Protein content of Escherichia coli grown on glucose at 5% 13C enrichment (1 to 337 of 674)

Escherichia coli was cultured in M9 minimal medium with glucose as the carbon source, using a mix of ordinary and 13C-labelled glucose so that about 5% of the carbon atoms were 13C. Whole-cell protein was extracted with TCA-acetone, digested by filter-aided sample preparation (FASP) and analysed by LC-MS/MS. Partial isotope labelling shifts and broadens peptide isotope envelopes, so the spectra were searched with software that models the level of 13C enrichment.

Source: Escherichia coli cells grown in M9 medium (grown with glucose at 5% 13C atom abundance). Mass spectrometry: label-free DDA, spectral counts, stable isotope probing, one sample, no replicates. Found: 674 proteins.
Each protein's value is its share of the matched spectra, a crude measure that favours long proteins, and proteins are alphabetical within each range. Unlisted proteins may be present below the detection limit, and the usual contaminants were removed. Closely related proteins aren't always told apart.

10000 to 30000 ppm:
- adhE
- ompA
- tufA

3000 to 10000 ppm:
- aceE
- aceF
- acnB
- alaS
- asnB
- aspC
- atpA
- atpD
- AU473_05630
- clpB
- cysK
- dnaK
- dps
- eno
- fusA
- gadB
- gapA
- glpD
- glyA
- glyS
- gpmA
- groEL
- hns
- icd
- ileS
- ilvC
- infB
- lpdA
- mdh
- metE
- metK
- ompC
- ompX
- pgi
- pgk
- pheT
- pnp
- ppc
- ptsI
- purA
- purH
- purL
- pykF
- rplA
- rplB
- rplI
- rplL
- rpoA
- rpoB
- rpoC
- rpsA
- serA
- talA
- tdcE
- thrA
- tig
- tktB
- trpB
- trpE
- tsf
- tyrA

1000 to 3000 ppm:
- A0A0H3JLP6 Fructose-bisphosphate aldolase class 1
- accA
- accC
- accD
- aceA
- acnA
- acuI
- adk
- ahpC
- ahpF
- aldA
- argG
- argS
- aroA
- aroF
- aroG
- asd
- asnA
- asnS
- aspS
- AU473_03565
- AU473_11185
- AU473_14635
- AU473_19570
- AU473_21535
- AU473_22990
- bamA
- bcp
- bipA
- can
- carB
- cbpA
- clpA
- clpX
- copA
- crp
- crr
- cspC
- cysI
- cysJ
- cysN
- dapA
- dapD
- degP
- deoB
- deoD
- der
- dkgA
- dld
- eda
- entB
- entC
- entE
- entF
- ettA
- fabA
- fabB
- fabI
- fbaA
- fepA
- fliY
- folE
- ftsH
- ftsZ
- gabD
- gabT
- gadC
- gatY
- gcd
- gdhA
- glmM
- glmS
- glnA
- glnS
- glpK
- gltD
- gltX
- gmhA
- gnd
- gpmI
- greA
- groES
- grxB
- guaA
- guaB
- gyrA
- gyrB
- hchA
- hdhA
- hisB
- hisC
- hisD
- hisF
- hisG
- hisH
- hisS
- hldD
- hldE
- hslU
- htpG
- hupA
- ilvD
- infC
- iscS
- katG1
- kdgK
- kdsA
- kduD
- kduI
- lepA
- leuA
- leuB
- leuC
- leuS
- livJ
- lon
- lpoA
- lpp
- lptD
- lrp
- lysS
- mdoG
- metG
- metH
- metQ
- mfd
- mreB
- mukB
- nadE
- nfuA
- nrdA
- nrdD
- nrdE
- nusA
- ompF
- ompR
- ompT
- osmC
- otsA
- pepA
- pepD
- pepQ
- pfkA
- pgl
- pgm
- pheA
- pheS
- pmbA
- polA
- poxB
- ppa
- ppiB
- ppiD
- prfB
- prlC
- proA
- proB
- proS
- prs
- pta
- purB
- purC
- purD
- purT
- pykA
- pyrC
- pyrG
- rapA
- recA
- rhlB
- rho
- rnb
- rne
- rplC
- rplD
- rplE
- rplF
- rplJ
- rplK
- rplQ
- rplS
- rplT
- rplV
- rplW
- rplX
- rplY
- rpmA
- rpmF
- rpoD
- rpoS
- rpsB
- rpsC
- rpsD
- rpsE
- rpsF
- rpsG
- rpsH
- rpsI
- rpsJ
- rpsL
- rpsM
- rpsR
- rpsS
- rpsT
- sdhA
- secA
- serC
- serS
- slyD
- sucA
- sucC
- sucD
- sufC
- talB
- thrB
- thrC
- thrS
- tkrA
- tktB_2
- tnaA
- tolB
- tolC
- topA
- tpiA
- tpx
- trpA
- trpC
- trpD
- trpS
- trxB
- tyrB
- tyrS
- udp
- uvrA
- vacB
- valS
- yajQ
- ybeZ
- ybiT
- ydgA
- ydgH
- yeaG
- yfbU
- yfiF
- ygaU
- ygfZ
- yicC
- yjgK
- yncE
- Z1423/Z1504
- zwf

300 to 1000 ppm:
- A0A0H3JC90 Glutathione S-transferase GstB
- atpF
- bglA
- cspA
- cysP
- cysS
- fabZ
- gss
- ldhA
- murE
- osmY
- pal
- rplN
- rplO
- rpmE
- rpsP
- skp
- sucB
- trxA
- uspA
- yccU
- ynhG

Translation proteins (EF-Tu, EF-G, ribosomal protein bS1), chaperones (DnaK, GroEL, ClpB) and the glycolytic enzyme enolase rank high, as expected for growing bacteria. High levels of amino-acid biosynthesis enzymes such as MetE, CysK and ThrA fit growth in a minimal salts medium without amino acids. The prominence of the fermentative enzymes AdhE and formate acetyltransferase suggests the culture became at least partly oxygen-limited. Values are each protein's share of spectral counts, not absolute amounts.